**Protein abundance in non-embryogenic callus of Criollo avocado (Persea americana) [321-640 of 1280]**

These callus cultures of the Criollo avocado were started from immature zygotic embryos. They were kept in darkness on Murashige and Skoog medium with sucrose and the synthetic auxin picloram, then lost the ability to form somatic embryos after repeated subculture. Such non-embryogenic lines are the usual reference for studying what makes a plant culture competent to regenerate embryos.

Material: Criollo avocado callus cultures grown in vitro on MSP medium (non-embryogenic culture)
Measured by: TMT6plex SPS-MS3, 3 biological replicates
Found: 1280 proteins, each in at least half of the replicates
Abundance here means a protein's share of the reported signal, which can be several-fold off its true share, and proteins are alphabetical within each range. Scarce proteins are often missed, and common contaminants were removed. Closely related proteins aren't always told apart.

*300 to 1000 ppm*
multidrug resistance-associated protein 2 (AnLuUN000929)
carbamoyl phosphate synthetase B (AnLuUN004840)
Adaptor protein complex AP-1, gamma subunit (AnLuUN005889)
lon protease 1 (AnLuUN006965)
26S proteasome regulatory complex, non-ATPase subcomplex, Rpn2/Psmd1 subunit (AnLuUN007248)
eukaryotic translation initiation factor 3A (AnLuUN008006)
nudix hydrolase homolog 3 (AnLuUN010972)
Tetratricopeptide repeat (TPR)-like superfamily protein (AnLuUN011891)
rotamase FKBP 1 (AnLuUN012208)
beta-galactosidase 10 (AnLuUN012496)
L-galactono-1,4-lactone dehydrogenase (AnLuUN013589)
acylaminoacyl-peptidase-related (AnLuUN014492)
heat shock protein 90.1 (AnLuUN014508)
nucleotide transporter 1 (AnLuUN014864)
MIRO-related GTP-ase 1 (AnLuUN016406)
FUNCTIONS IN: molecular_function unknown (AnLuUN017136)
tryptophan aminotransferase related 2 (AnLuUN018534)
Protein of unknown function DUF2359, transmembrane (AnLuUN019312)
DNAJ heat shock N-terminal domain-containing protein (AnLuUN020001)
ubiquitin family protein (AnLuUN020328)
PENTATRICOPEPTIDE REPEAT 596 (AnLuUN021126)
Lipase/lipooxygenase, PLAT/LH2 family protein (AnLuUN025011)
Outer membrane OMP85 family protein (AnLuUN025657)
Cytosol aminopeptidase family protein (AnLuUN026354)
Cytosol aminopeptidase family protein (AnLuUN026683)
Protein of unknown function (DUF3411) (AnLuUN026827)
Thiamine pyrophosphate dependent pyruvate decarboxylase family protein (AnLuUN028051)
malate dehydrogenase (AnLuUN028065)
nitrite reductase 1 (AnLuUN028239)
Insulinase (Peptidase family M16) protein (AnLuUN028444)
Fumarylacetoacetate (FAA) hydrolase family (AnLuUN028772)
DNA repair ATPase-related (AnLuUN028869)
Tetratricopeptide repeat (TPR)-like superfamily protein (AnLuUN029527)
root FNR 1 (AnLuUN029640)
Aldolase-type TIM barrel family protein (AnLuUN030499)
serine hydroxymethyltransferase 3 (AnLuUN034612)
B-S glucosidase 44 (AnLuUN035495)
eukaryotic translation initiation factor 2 gamma subunit (AnLuUN037082)
ubiquitin-specific protease 6 (AnLuUN038565)
BCL-2-associated athanogene 7 (AnLuUN040913)
chaperonin 20 (AnLuUN040972)
GroES-like zinc-binding alcohol dehydrogenase family protein (AnLuUN041196)
SUMO-activating enzyme 1B (AnLuUN043968)
diaminopimelate epimerase family protein (AnLuUN044592)
Coproporphyrinogen III oxidase (AnLuUN044830)
Ribosomal protein L1p/L10e family (AnLuUN046549)
Alba DNA/RNA-binding protein (AnLuUN050017)
Peroxidase superfamily protein (AnLuUN053431)
thiazole biosynthetic enzyme, chloroplast (ARA6) (THI1) (THI4) (AnLuUN055546)
S-formylglutathione hydrolase (AnLuUN057352)
Microsomal signal peptidase 25 kDa subunit (SPC25) (AnLuUN058000)
Thioesterase superfamily protein (AnLuUN061318)
RAB GTPase homolog A1F (AnLuUN066235)
methylthioadenosine nucleosidase 1 (AnLuUN066871)
temperature-induced lipocalin (AnLuUN068281)
syntaxin of plants 71 (AnLuUN072392)
RNA-binding (RRM/RBD/RNP motifs) family protein (AnLuUN078260)
Serine protease inhibitor, potato inhibitor I-type family protein (AnLuUN139617)
ketose-bisphosphate aldolase class-II family protein (drymUN000532)
varicose-related (drymUN000544)
aconitase 3 (drymUN001549)
Neutral/alkaline non-lysosomal ceramidase (drymUN002942)
NADH-ubiquinone dehydrogenase, mitochondrial, putative (drymUN003233)
ubiquitin-associated (UBA)/TS-N domain-containing protein / octicosapeptide/Phox/Bemp1 (PB1) domain-containing protein (drymUN003928)
Glutamyl/glutaminyl-tRNA synthetase, class Ic (drymUN005097)
Peptide-N4-(N-acetyl-beta-glucosaminyl)asparagine amidase A protein (drymUN005155)
KH domain-containing protein (drymUN005431)
XS domain-containing protein / XS zinc finger domain-containing protein-related (drymUN005994)
DYNAMIN-like 1E (drymUN007121)
Purple acid phosphatases superfamily protein (drymUN007227)
Isocitrate/isopropylmalate dehydrogenase family protein (drymUN007701)
Pyruvate kinase family protein (drymUN007757)
RNA polymerase I-associated factor PAF67 (drymUN007821)
cell elongation protein / DWARF1 / DIMINUTO (DIM) (drymUN007947)
RNAhelicase-like 8 (drymUN008074)
INVOLVED IN: protein processing (drymUN009079)
AICARFT/IMPCHase bienzyme family protein (drymUN009528)
serine carboxypeptidase-like 42 (drymUN009647)
trehalase 1 (drymUN009688)
UDP-Glycosyltransferase superfamily protein (drymUN010612)
peroxisomal 3-ketoacyl-CoA thiolase 3 (drymUN010943)
heat shock protein 60-3A (drymUN011470)
succinate dehydrogenase 5 (drymUN012324)
ubiquitin-associated (UBA)/TS-N domain-containing protein (drymUN013131)
Dihydrolipoamide succinyltransferase (drymUN013436)
secretory carrier 3 (drymUN015906)
Proteasome component (PCI) domain protein (drymUN015957)
RNA-binding (RRM/RBD/RNP motifs) family protein (drymUN016569)
Aldolase superfamily protein (drymUN016673)
Clathrin light chain protein (drymUN017556)
cyclophilin 20-2 (drymUN017889)
12-oxophytodienoate reductase 2 (drymUN018388)
NADPH-dependent thioredoxin reductase A (drymUN018668)
DNA-binding storekeeper protein-related transcriptional regulator (drymUN018768)
catalytic LigB subunit of aromatic ring-opening dioxygenase family (drymUN021247)
phosphomannomutase (drymUN021818)
Aldolase-type TIM barrel family protein (drymUN023341)
vacuolar ATP synthase subunit E1 (drymUN023751)
Ribonuclease E inhibitor RraA/Dimethylmenaquinone methyltransferase (drymUN025358)
NAD(P)-binding Rossmann-fold superfamily protein (drymUN025670)
glycolipid transfer protein 1 (drymUN026004)
Phosphoribosyltransferase family protein (drymUN026079)
nucleotide-rhamnose synthase/epimerase-reductase (drymUN026282)
alpha/beta-Hydrolases superfamily protein (drymUN026563)
short-chain dehydrogenase-reductase B (drymUN027689)
xyloglucan endotransglucosylase/hydrolase 4 (drymUN028097)
alpha/beta-Hydrolases superfamily protein (drymUN029230)
adenine phosphoribosyl transferase 3 (drymUN031067)
glutathione peroxidase 6 (drymUN031088)
ABI3-interacting protein 3 (drymUN032216)
adenine phosphoribosyl transferase 1 (drymUN033445)
Adenine nucleotide alpha hydrolases-like superfamily protein (drymUN037626)
Ribosomal protein L32e (drymUN037936)
Ribosomal protein L14p/L23e family protein (drymUN039820)
ribosomal protein L23AB (drymUN041044)
Calcium-binding EF-hand family protein (drymUN042595)
ubiquitin-conjugating enzyme 35 (drymUN044507)
Ribosomal protein L18e/L15 superfamily protein (drymUN048775)
ribosomal protein S27 (drymUN049899)
MIF4G domain-containing protein / MA3 domain-containing protein (DryUN00027)
splicing factor, putative (DryUN00070)
Argonaute family protein (DryUN00521)
ubiquitin-specific protease 14 (DryUN00707)
protein phosphatase 2A subunit A2 (DryUN00872)
delta1-pyrroline-5-carboxylate synthase 1 (DryUN01072)
FAD-dependent oxidoreductase family protein (DryUN01896)
poly(A)-binding protein 5 (DryUN02370)
Translation elongation factor EF1A/initiation factor IF2gamma family protein (DryUN03616)
eukaryotic release factor 1-3 (DryUN04123)
Peptidase M20/M25/M40 family protein (DryUN06190)
ortholog of human splicing factor SC35 (DryUN06859)
regulatory particle non-ATPase 10 (DryUN07084)
vacuolar ATP synthase subunit C (VATC) / V-ATPase C subunit / vacuolar proton pump C subunit (DET3) (DryUN07391)
pyruvate dehydrogenase complex E1 alpha subunit (DryUN07673)
FASCICLIN-like arabinogalactan 1 (DryUN08351)
RNA-binding KH domain-containing protein (DryUN08464)
SAD1/UNC-84 domain protein 1 (DryUN08747)
Rad23 UV excision repair protein family (DryUN08849)
cinnamyl-alcohol dehydrogenase (DryUN09324)
Thiolase family protein (DryUN09342)
Aha1 domain-containing protein (DryUN09596)
Transketolase family protein (DryUN10295)
tubulin beta chain 3 (DryUN10306)
unknown protein (DryUN10308)
Peroxidase superfamily protein (DryUN10713)
Metal-dependent protein hydrolase (DryUN11323)
Serine protease inhibitor (SERPIN) family protein (DryUN12084)
peroxisomal NAD-malate dehydrogenase 1 (DryUN12108)
tetraspanin8 (DryUN12997)
31-kDa RNA binding protein (DryUN13975)
20S proteasome alpha subunit G1 (DryUN14472)
Adenine nucleotide alpha hydrolases-like superfamily protein (DryUN15222)
Coatomer epsilon subunit (DryUN15328)
20S proteasome alpha subunit F2 (DryUN16032)
Ribosomal protein L7Ae/L30e/S12e/Gadd45 family protein (DryUN16440)
Mitochondrial import inner membrane translocase subunit Tim17/Tim22/Tim23 family protein (DryUN16854)
thioredoxin Y1 (DryUN17630)
Ras-related small GTP-binding family protein (DryUN17918)
eukaryotic translation initiation factor 3K (DryUN19558)
RmlC-like cupins superfamily protein (DryUN20845)
ADP-ribosylation factor C1 (DryUN23107)
P-loop containing nucleoside triphosphate hydrolases superfamily protein (DryUN23571)
Small nuclear ribonucleoprotein family protein (DryUN23609)
NADH-ubiquinone oxidoreductase-related (DryUN24039)
Ribosomal protein S19 family protein (DryUN24433)
profilin 5 (DryUN24655)
UDP-XYL synthase 6 (DryUN26551)
plasma-membrane associated cation-binding protein 1 (DryUN26956)
nucleosome assembly protein 1 (DryUN27351)
breast basic conserved 1 (DryUN28659)
LYR family of Fe/S cluster biogenesis protein (DryUN34236)
Translation protein SH3-like family protein (DryUN34339)
Ribosomal protein L7Ae/L30e/S12e/Gadd45 family protein (DryUN43553)
Ribosomal protein S25 family protein (DryUN48038)
ubiquitin 6 (DryUN48445)
FuEuUN000041
damaged DNA binding protein 1A (FuEuUN000404)
Transducin family protein / WD-40 repeat family protein (FuEuUN000453)
tRNA synthetase class I (I, L, M and V) family protein (FuEuUN000958)
villin 2 (FuEuUN001125)
Adaptor protein complex AP-2, alpha subunit (FuEuUN001227)
phospholipase D alpha 1 (FuEuUN004004)
aldehyde dehydrogenase 2B7 (FuEuUN005292)
methionine--tRNA ligase, putative / methionyl-tRNA synthetase, putative / MetRS, putative (FuEuUN005791)
glucose-6-phosphate dehydrogenase 2 (FuEuUN006346)
Arginyl-tRNA synthetase, class Ic (FuEuUN006573)
Insulinase (Peptidase family M16) protein (FuEuUN008727)
Lactate/malate dehydrogenase family protein (FuEuUN008773)
phytoene desaturation 1 (FuEuUN009469)
Lactate/malate dehydrogenase family protein (FuEuUN011787)
FASCICLIN-like arabinogalactan protein 8 (FuEuUN012428)
Rad23 UV excision repair protein family (FuEuUN012596)
acyl-CoA oxidase 4 (FuEuUN012917)
N-terminal nucleophile aminohydrolases (Ntn hydrolases) superfamily protein (FuEuUN019217)
Ribosomal protein L16p/L10e family protein (FuEuUN022171)
glycine-rich RNA-binding protein 2 (FuEuUN023783)
unknown protein (FuEuUN024035)
cytochrome B5 isoform B (FuEuUN024688)
Ribosomal protein L2 family (FuEuUN025201)
60S acidic ribosomal protein family (FuEuUN031387)
exportin 1A (hassUN000783)
transducin family protein / WD-40 repeat family protein (hassUN001429)
Coatomer, beta subunit (hassUN001463)
glycine decarboxylase P-protein 1 (hassUN001512)
heat shock protein 101 (hassUN002274)
eukaryotic translation initiation factor 3C (hassUN003639)
AMP-dependent synthetase and ligase family protein (hassUN006328)
plastidial pyruvate kinase 3 (hassUN006698)
glutamate-cysteine ligase (hassUN007301)
Pyridoxal-5'-phosphate-dependent enzyme family protein (hassUN007660)
pyrimidine 1 (hassUN007728)
tetraticopeptide domain-containing thioredoxin (hassUN007825)
Pyridoxal phosphate (PLP)-dependent transferases superfamily protein (hassUN008285)
Phosphofructokinase family protein (hassUN008964)
P-loop containing nucleoside triphosphate hydrolases superfamily protein (hassUN010133)
aldehyde dehydrogenase 10A8 (hassUN010247)
P-loop containing nucleoside triphosphate hydrolases superfamily protein (hassUN010577)
ankyrin repeat-containing protein 2 (hassUN011289)
RNA-binding (RRM/RBD/RNP motifs) family protein (hassUN013106)
2-oxoacid dehydrogenases acyltransferase family protein (hassUN015432)
Nucleic acid-binding, OB-fold-like protein (hassUN016991)
P-loop containing nucleoside triphosphate hydrolases superfamily protein (hassUN018685)
26S proteasome, regulatory subunit Rpn7 (hassUN020899)
eukaryotic translation initiation factor 3G1 (hassUN021455)
chloroplast outer envelope protein 37 (hassUN022354)
transcriptional coactivator p15 (PC4) family protein (KELP) (hassUN025658)
Curculin-like (mannose-binding) lectin family protein (hassUN029102)
Ribosomal L28e protein family (hassUN029455)
translocon-associated protein beta (TRAPB) family protein (hassUN029836)
Adenine nucleotide alpha hydrolases-like superfamily protein (hassUN035711)
actin depolymerizing factor 1 (hassUN036275)
glutathione S-transferase phi 8 (hassUN040691)
Ribosomal S17 family protein (hassUN056801)
glutathione S-transferase tau 5 (hassUN153468)
glutamine synthase clone R1 (PA10000197_Hass)
poly(A) binding protein 8 (PA10000760)
60S acidic ribosomal protein family (PA10001029_Hass)
cytochrome B5 isoform E (PA10001648_Hass)
adenosine kinase 2 (PA10002196)
manganese superoxide dismutase 1 (PA10002362)
ubiquitin-protein ligase 2 (PA10004028_Hass)
Haloacid dehalogenase-like hydrolase (HAD) superfamily protein (PA10004297_Hass)
Pseudouridine synthase/archaeosine transglycosylase-like family protein (PA10004314)
ATP citrate lyase (ACL) family protein (PA10004568_Hass)
RP non-ATPase subunit 8A (PA10006029)
Serine carboxypeptidase S28 family protein (PA10006233)
phosphofructokinase 3 (PA10006696)
Serine carboxypeptidase S28 family protein (PA10007184)
2-oxoglutarate dehydrogenase, E1 component (PA10007361_Hass)
SEC7-like guanine nucleotide exchange family protein (PA10008105_Hass)
aldehyde dehydrogenase 6B2 (PA10008427)
PAM domain (PCI/PINT associated module) protein (PA10009762)
glycine-rich protein (PA10011048_Hass)
dehydroquinate dehydratase, putative / shikimate dehydrogenase, putative (PA10011243)
U5 small nuclear ribonucleoprotein helicase, putative (PA10011611_Hass)
thioredoxin O1 (PA10012732)
ssDNA-binding transcriptional regulator (PA10015724)
UDP-sugar pyrophosphorylase (PA10016182_Hass)
Pentatricopeptide repeat (PPR) superfamily protein (PA10016316_Hass)
tryptophan synthase alpha chain (PA10019334)
purple acid phosphatase 16 (PA10019795)
NAD(P)-linked oxidoreductase superfamily protein (PA10025340_Hass)
Glycosyl hydrolase family 85 (PA10025424_Hass)
early nodulin-like protein 13 (PA10028908)
double-stranded RNA binding protein-related / DsRBD protein-related (PA10029879_Hass)
pyrimidine d (PA10034089)
Galactose oxidase/kelch repeat superfamily protein (PA10036322_Hass)
HXXXD-type acyl-transferase family protein (PA10039431_Hass)
glutamine-tRNA ligase, putative / glutaminyl-tRNA synthetase, putative / GlnRS, putative (SusUN002749)
acyl-CoA oxidase 1 (SusUN004286)
glyoxal oxidase-related protein (SusUN005568)
heat shock protein 70 (SusUN006923)
Dihydrolipoamide acetyltransferase, long form protein (SusUN007002)
RNA-binding (RRM/RBD/RNP motifs) family protein (SusUN007565)
beta-6 tubulin (SusUN008026)
FRIGIDA-like protein (SusUN009745)
ATP sulfurylase 1 (SusUN010745)
translation initiation factor 3 subunit H1 (SusUN015502)
Rubber elongation factor protein (REF) (SusUN015893)
SPFH/Band 7/PHB domain-containing membrane-associated protein family (SusUN018941)
alpha/beta-Hydrolases superfamily protein (SusUN019659)
Translation initiation factor eIF3 subunit (SusUN019792)
arginine/serine-rich zinc knuckle-containing protein 33 (SusUN023961)
rotamase cyclophilin 2 (SusUN030553)
Ribosomal protein S12/S23 family protein (SusUN033135)
peroxiredoxin IIF (SusUN035978)
Protein of unknown function, DUF538 (SusUN098405)
hexokinase 1 (TolUN002100)
aldehyde dehydrogenase 12A1 (TolUN006379)
formate dehydrogenase (TolUN007980)
ACT domain-containing small subunit of acetolactate synthase protein (TolUN009314)
glutamine-rich protein 23 (TolUN011281)
Aldolase-type TIM barrel family protein (TolUN014664)
Plastid-lipid associated protein PAP / fibrillin family protein (TolUN015318)
RAB GTPase homolog G3F (TolUN017355)
N-terminal nucleophile aminohydrolases (Ntn hydrolases) superfamily protein (TolUN020135)
NAD(P)-linked oxidoreductase superfamily protein (TolUN021329)
gamma carbonic anhydrase-like 2 (TolUN022914)
NagB/RpiA/CoA transferase-like superfamily protein (TolUN023262)
glutathione S-transferase TAU 19 (TolUN030672)
germin-like protein 4 (TolUN043622)
RNA binding Plectin/S10 domain-containing protein (TolUN047104)
Cleavage and polyadenylation specificity factor (CPSF) A subunit protein (UN000489_Accession01)
SHV3-like 1 (UN001887_Accession01)
ornithine carbamoyltransferase (UN002483_Accession01)
1,2-alpha-L-fucosidases (UN002547_Accession02)
Thiamine pyrophosphate dependent pyruvate decarboxylase family protein (UN003689_Accession02)
phenylalanyl-tRNA synthetase, putative / phenylalanine--tRNA ligase, putative (UN006623_Accession01)
Clathrin adaptor complexes medium subunit family protein (UN009837_Accession01)
thioredoxin family protein (UN010095_Accession02)
Nuclear pore localisation protein NPL4 (UN010741_Accession01)
heat shock protein 81-3 (UN01930_Drymifolia)
RAB GTPase homolog B1C (UN026870_Accession02)
Quinone reductase family protein (UN027084_Accession02)
SGS domain-containing protein (UN027837_Accession02)
NOP56-like pre RNA processing ribonucleoprotein (UN04287_Drymifolia)
Thioredoxin superfamily protein (UN056474_Accession02)
gamma subunit of Mt ATP synthase (UN12032_Drymifolia)
prohibitin 1 (UN14435_Drymifolia)
Ribosomal protein S11 family protein (UN26346_Drymifolia)